RBM34, RNA-binding protein 34, Homo sapiens (entries 1 to 212 of 636)

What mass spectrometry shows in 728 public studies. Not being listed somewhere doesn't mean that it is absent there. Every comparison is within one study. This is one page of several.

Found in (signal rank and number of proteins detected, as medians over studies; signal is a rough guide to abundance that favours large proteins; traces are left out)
OE33 cells	no. 460 of 5500 (1 study)
Flp-In T-REx 293 cells	no. 720 of 8300 (1 study)
SNU-423 cells	no. 770 of 6600 (1 study)
tumor pericytes	no. 830 of 5600 (1 study)
MDA-MB-231-LM2 cells	no. 860 of 5600 (1 study)
Huh7 xenograft tumor (Homo sapiens with Mus musculus)	no. 780 of 4400 (1 study)
HEK293T cells (Homo sapiens with Human immunodeficiency virus 1)	no. 390 of 880 (1 study)
fibroblasts (Homo sapiens with Human betaherpesvirus 5)	no. 1100 of 6900 (1 study)
Huh7 cells (Homo sapiens with MERS coronavirus)	no. 1100 of 6900 (1 study)
embryonic stem cells	no. 1200 of 7100 (6 studies, 860 to 2800)
NALM-6 cells	no. 1300 of 8100 (1 study)
KCNR cells	no. 1300 of 8700 (1 study)
KYSE-270 cells	no. 1300 of 8300 (1 study)
RPMI-8226 cells	no. 1100 of 6200 (2 studies, 660 to 1600)
293T cells (Homo sapiens with Severe acute respiratory syndrome coronavirus 2)	no. 1300 of 7600 (1 study)
metastatic pancreatic ductal adenocarcinoma tumor	no. 1300 of 7000 (1 study)
T-ALL cells	no. 1400 of 7500 (1 study)
MD55A3 cells	no. 1400 of 7700 (1 study)
LNCaP AI cells	no. 1300 of 6700 (1 study)
ovarian clear cell carcinoma cells	no. 1300 of 6100 (1 study)
RC-K8 cells	no. 1400 of 7800 (1 study)
SU.86.86 cells	no. 1500 of 7900 (1 study)
AMO-1 cells	no. 850 of 2600 (1 study)
T47D cells	no. 1300 of 5900 (3 studies, 1000 to 2900)
1BR3-hTERT cells	no. 1400 of 7400 (1 study)
CHME3 cells	no. 1000 of 3800 (1 study)
MEL202 R625G-DEG cells	no. 1500 of 7900 (1 study)
GP2d cells	no. 1400 of 6200 (1 study)
NCI-H1568 cells	no. 1500 of 7200 (1 study)
TEX cells	no. 1500 of 6800 (1 study)
trophectoderm-like cells	no. 1700 of 8600 (1 study)
T-REx-293 cells	no. 1600 of 7100 (2 studies, 1500 to 1600)
OCI-Ly1 cells	no. 1600 of 7900 (1 study)
SK-N-BE(2) cells (Homo sapiens with Human alphaherpesvirus 3)	no. 1400 of 5600 (1 study)
pancreatic cancer cells	no. 1500 of 6300 (3 studies, 1100 to 3400)
LS180 cells	no. 2000 of 11000 (1 study)
PSN1 cells	no. 1800 of 8900 (1 study)
KBM-7 cells	no. 1700 of 7500 (1 study)
neural progenitor cells	no. 1700 of 7300 (3 studies, 1600 to 2900)
N/TERT-1 keratinocytes	no. 1600 of 6900 (1 study)
BT-20 cells	no. 1800 of 8100 (1 study)
MAST109 cells	no. 1800 of 8700 (1 study)
1321N1 cells	no. 2100 of 11000 (1 study)
cultured breast cell line	no. 1700 of 6900 (1 study)
HT-1080 cells	no. 1800 of 8200 (3 studies, 1500 to 2000)
glioblastoma stem cells	no. 1000 of 2500 (1 study)
SCC13 cells	no. 1300 of 4400 (1 study)
KMS-34 cells	no. 1400 of 4700 (1 study)
testis	no. 1600 of 5700 (1 study)
NB1 cells	no. 1900 of 8300 (2 studies, 1500 to 2300)
Burkitt lymphoma tumor	no. 1500 of 4900 (1 study)
fibroblasts	no. 1800 of 7300 (3 studies, 1700 to 4300)
RCC4 cells	no. 1700 of 6300 (1 study)
MIA PaCa-2 cells	no. 1700 of 6100 (8 studies, middle half 1400 to 2000)
Huh7 cells (Homo sapiens with Severe acute respiratory syndrome coronavirus 2)	no. 1700 of 5900 (2 studies, 1500 to 1900)
BT-549 cells	no. 1800 of 7000 (3 studies, 1600 to 2200)
NCI-H929 cells	no. 2000 of 8500 (1 study)
stem cell-derived cerebral organoids	no. 1600 of 5600 (1 study)
Hep3B2.1-7 cells	no. 1800 of 6600 (1 study)
KG-1 cells	no. 1700 of 6000 (1 study)
THP-1 macrophages (Homo sapiens with Vaccinia virus)	no. 1900 of 7200 (1 study)
JHOC-5 cells	no. 1800 of 6900 (2 studies, 1400 to 2300)
HEK293 cells	no. 1800 of 6600 (37 studies, middle half 1500 to 2200)
MCF7 and T47D cells	no. 1900 of 7400 (1 study)
Flp-In 293 cells	no. 2000 of 7700 (1 study)
OMM2.3 cells	no. 1300 of 3300 (1 study)
TIG-3 cells	no. 1900 of 6700 (1 study)
NCI-H660 cells	no. 2200 of 9500 (1 study)
imBMEP-A cells	no. 1400 of 3500 (1 study)
A549 cells (Homo sapiens with Simian adenovirus Y25 with Severe acute respiratory syndrome coronavirus 2)	no. 1800 of 6400 (1 study)
SK-N-BE(2) cells	no. 1900 of 6600 (2 studies, 1400 to 2400)
telencephalic organoids	no. 1800 of 5900 (1 study)
embryoid bodies	no. 2000 of 7200 (1 study)
MDA-MB-468 cells	no. 1900 of 6200 (4 studies, 890 to 2200)
293T cells	no. 1700 of 5400 (2 studies, 1300 to 2200)
MO3.13 cells	no. 990 of 1700 (1 study)
SEM cells	no. 2200 of 8100 (1 study)
prostate cancer cells	no. 2200 of 8400 (2 studies, 2100 to 2300)
induced pluripotent stem cells	no. 2000 of 7300 (17 studies, middle half 1700 to 2200)
SNU-C5 cells (Homo sapiens with Escherichia coli)	no. 2300 of 9100 (1 study)
MCF10A cells	no. 2000 of 6800 (6 studies, 710 to 2500)
A549-ACE2 cells	no. 1800 of 5700 (3 studies, 1100 to 3400)
SK-MEL-28 cells	no. 2000 of 7000 (2 studies, 1700 to 2300)
HEK293T cells	no. 1800 of 5600 (38 studies, middle half 1300 to 2200)
CD34+ hematopoietic stem/progenitor cells	no. 2000 of 7000 (1 study)
aortic smooth muscle cells	no. 1800 of 5300 (1 study)
breast	no. 1900 of 5900 (1 study)
OCI-AML2 cells	no. 1800 of 5200 (2 studies, 1300 to 2200)
OV231 cells	no. 2100 of 7200 (1 study)
K029A cells	no. 2000 of 6600 (1 study)
A549-ACE2 cells (Homo sapiens with Severe acute respiratory syndrome coronavirus 2)	no. 1900 of 5700 (3 studies, 1100 to 3700)
WM239A cells	no. 2100 of 7200 (1 study)
luminal progenitor cells	no. 1900 of 5800 (1 study)
KM12L4a cells	no. 1900 of 5600 (1 study)
cultured cancer cells	no. 2300 of 8300 (1 study)
colorectal cancer organoids	no. 2000 of 6200 (1 study)
HAP1 cells	no. 2200 of 7100 (10 studies, middle half 1900 to 2900)
HaCaT cells	no. 2300 of 8400 (3 studies, 2100 to 2400)
CD4+ T cells	no. 2300 of 7700 (2 studies, 1200 to 3300)
HMy2.C1R cells	no. 2300 of 7700 (1 study)
SNU-C5 cells	no. 2300 of 8000 (1 study)
SH-SY5Y cells	no. 2300 of 7500 (11 studies, middle half 1900 to 2500)
SK-MEL-239 cells	no. 1800 of 4700 (1 study)
Expi293F cells	no. 1500 of 3400 (1 study)
TT cells	no. 2400 of 8100 (1 study)
MOLM-13 cells	no. 2300 of 7600 (2 studies, 2000 to 2600)
neuroblastoma cells	no. 1600 of 3800 (1 study)
SW620 cells	no. 2200 of 6800 (3 studies, 700 to 2300)
SIG-M5 cells	no. 2000 of 5800 (1 study)
Huh7 cells (Homo sapiens with SARS coronavirus)	no. 2100 of 6500 (1 study)
Caco-2 cells (Homo sapiens with Severe acute respiratory syndrome coronavirus 2)	no. 1900 of 5100 (4 studies, 1600 to 2700)
OVCAR-3 cells	no. 2500 of 8700 (2 studies, 2400 to 2600)
H460 cells	no. 1800 of 4800 (2 studies, 1600 to 2100)
pluripotent stem cells	no. 2000 of 5600 (1 study)
Mast97 cells	no. 2500 of 8700 (1 study)
JJN-3 cells	no. 2500 of 8400 (1 study)
Huh7 cells	no. 2300 of 7300 (10 studies, middle half 1500 to 2800)
hematopoietic stem cells	no. 1600 of 3500 (1 study)
PEO1 cells	no. 2100 of 6300 (1 study)
SK-N-SH cells (Homo sapiens with Severe acute respiratory syndrome coronavirus 2)	no. 1800 of 4600 (1 study)
SiHa cells (Homo sapiens with Human papillomavirus type 16)	no. 1700 of 3900 (1 study)
neurons	no. 2100 of 5800 (1 study)
MDA-MB-435 cells	no. 1200 of 2000 (1 study)
LNCaP cells	no. 2100 of 6000 (7 studies, 1100 to 3200)
OCI-AML5 cells	no. 2100 of 5900 (1 study)
PLB-985 cells	no. 2100 of 5900 (1 study)
gastric cancer cell lines	no. 2400 of 7500 (1 study)
NIH:OVCAR-3 cells	no. 1900 of 4900 (1 study)
cancer cell lines	no. 2300 of 6900 (2 studies, 1100 to 3500)
iPSC-derived cardioids	no. 1900 of 4600 (1 study)
SKM-1 cells	no. 2100 of 6000 (1 study)
iPSC-derived cardiac cells	no. 2300 of 6800 (1 study)
double-positive cells	no. 2100 of 5800 (1 study)
VCaP cells	no. 2300 of 7100 (1 study)
RKO cells	no. 2100 of 5900 (7 studies, 920 to 3000)
UT-7 cells	no. 2100 of 5900 (1 study)
C1R cells	no. 1300 of 2200 (1 study)
kidney tubular epithelial cells	no. 2700 of 9200 (1 study)
ES-2 cells	no. 1900 of 4800 (1 study)
U937 cells	no. 2100 of 5800 (5 studies, 1900 to 3300)
HepG2 cells	no. 2400 of 7200 (15 studies, middle half 2100 to 3100)
HCT116 cells	no. 2200 of 6000 (25 studies, middle half 1900 to 2500)
Ewing sarcoma xenograft tumors (Homo sapiens with Mus musculus)	no. 2100 of 5600 (1 study)
AC16 cells (Homo sapiens with Severe acute respiratory syndrome coronavirus 2)	no. 1900 of 4400 (1 study)
iPS cells	no. 1900 of 4300 (3 studies, 1600 to 2300)
lentoid bodies	no. 2600 of 8700 (1 study)
OVCAR-8 cells	no. 2300 of 6300 (2 studies, 2200 to 2300)
BE(2)-C cells	no. 2100 of 5400 (2 studies, 1800 to 2400)
tonsil	no. 2000 of 5000 (1 study)
SK-MEL-2 cells	no. 2300 of 6600 (1 study)
A2780 cells	no. 2400 of 7300 (3 studies, 1700 to 2500)
CHLA-266 cells	no. 1500 of 2700 (1 study)
K562 cells	no. 2200 of 6200 (19 studies, middle half 1800 to 2900)
Ishikawa cells	no. 2400 of 6800 (1 study)
RS4;11 cells	no. 2200 of 5800 (1 study)
SUM159PT cells	no. 2200 of 5600 (5 studies, 1300 to 2700)
HSC-6 cells	no. 1600 of 3200 (1 study)
foreskin fibroblasts	no. 2500 of 7200 (1 study)
MFM223 and MDA-MB-231 cells	no. 2400 of 6900 (1 study)
LS1034 cells	no. 2600 of 7900 (1 study)
SD-1 cells	no. 2200 of 5700 (1 study)
CuFi-5 cells	no. 1800 of 3700 (1 study)
mesenchymal stem cells	no. 2400 of 6900 (2 studies, 2400 to 2500)
IGROV1 cells	no. 2100 of 5200 (1 study)
U2OS cells	no. 2400 of 6600 (13 studies, middle half 2200 to 3100)
THP-1 macrophages	no. 2200 of 5500 (7 studies, 1300 to 3500)
KG-1a cells	no. 2300 of 6000 (1 study)
dermal microvascular endothelial cells	no. 2400 of 6700 (2 studies)
BT-474 cells	no. 2300 of 6100 (3 studies, 930 to 3400)
RD cells	no. 2600 of 7700 (2 studies, 2500 to 2700)
A549 cells (Homo sapiens with Human adenovirus C serotype 5)	no. 2200 of 5600 (1 study)
CD8+ CAR-T cells	no. 2400 of 6400 (1 study)
Panc-1 cells	no. 2400 of 6600 (5 studies, 1400 to 3500)
THP-1 cells	no. 2300 of 5900 (12 studies, middle half 1900 to 2500)
A431 cells	no. 2700 of 8000 (2 studies, 2100 to 3200)
OCI cells	no. 1600 of 2900 (1 study)
ME-1 cells	no. 2300 of 5800 (1 study)
AML cells	no. 2300 of 6000 (3 studies, 1100 to 2700)
glioma stem cells	no. 2800 of 8500 (2 studies, 1400 to 4100)
OPM-2 cells	no. 2700 of 8100 (1 study)
Kasumi-1 cells	no. 2000 of 4500 (3 studies, 1600 to 2300)
HaCaT cells (Homo sapiens with Human alphaherpesvirus 1)	no. 2300 of 5800 (1 study)
EGI-1 cells	no. 2300 of 5800 (1 study)
LP-1 cells	no. 2800 of 8100 (1 study)
SW480 cells	no. 2600 of 6900 (7 studies, 2200 to 3000)
SF188 cells	no. 1600 of 2800 (1 study)
HEL cells	no. 2300 of 5500 (1 study)
22Rv1 cells	no. 2300 of 5600 (6 studies, 1200 to 4000)
ERα-CALUX cells	no. 2100 of 4700 (1 study)
hESC-derived organoids	no. 2600 of 7200 (1 study)
MV4-11 cells	no. 2500 of 6700 (5 studies, 1900 to 3600)
JeKo-1 cells	no. 2300 of 5500 (1 study)
A375R cells	no. 2300 of 5600 (1 study)
MDA-MB-231 cells	no. 2300 of 5600 (22 studies, middle half 1700 to 2700)
HT-29 cells	no. 2700 of 7500 (5 studies, 1400 to 3100)
SW1990 cells	no. 2600 of 7000 (1 study)
MOLT-4 cells	no. 2300 of 5600 (2 studies, 2100 to 2600)
OV81.2 cells	no. 2700 of 7200 (1 study)
iPSC-derived astrocytes (Homo sapiens with JC polyomavirus)	no. 2700 of 7600 (1 study)
fibroblasts (Homo sapiens with human cytomegalovirus)	no. 2600 of 6600 (1 study)
SW1463 cells	no. 2900 of 8600 (1 study)
SCC-25 cells	no. 1800 of 3300 (1 study)
Panc 10.05 cells	no. 2300 of 5500 (1 study)
H441 cells	no. 2800 of 7700 (2 studies, 2300 to 3300)
COR-L24 cells	no. 2900 of 8500 (1 study)
Jurkat cells	no. 2600 of 6500 (13 studies, middle half 1800 to 3100)
MM6 cells	no. 2500 of 5900 (1 study)
MCF-7 cells	no. 2600 of 6500 (18 studies, middle half 2000 to 3000)
OCI-AML3 cells	no. 2300 of 5200 (2 studies, 2100 to 2500)
CaOV3 cells	no. 2300 of 5000 (1 study)
RD cells (Homo sapiens with Enterovirus A71)	no. 1600 of 2600 (1 study)
diffuse intrinsic pontine glioma cells	no. 1600 of 2600 (1 study)